**Sus scrofa LONP2, Lon protease homolog 2, peroxisomal**

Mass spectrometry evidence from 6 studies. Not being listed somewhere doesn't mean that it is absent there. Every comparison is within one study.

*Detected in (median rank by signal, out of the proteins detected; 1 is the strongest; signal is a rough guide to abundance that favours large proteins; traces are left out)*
• anterior pituitary cells | rank 210 of 6400 (1 study)
• granulosa cells | rank 1500 of 3100 (1 study)
• proximal colon | rank 1800 of 3500 (1 study)
• distal colon | rank 1700 of 3200 (1 study)
• liver | rank 2400 of 5600 (1 study)
• pancreatic ductal organoids | rank 3500 of 8300 (1 study)
• pituitary gland | rank 4200 of 6400 (1 study)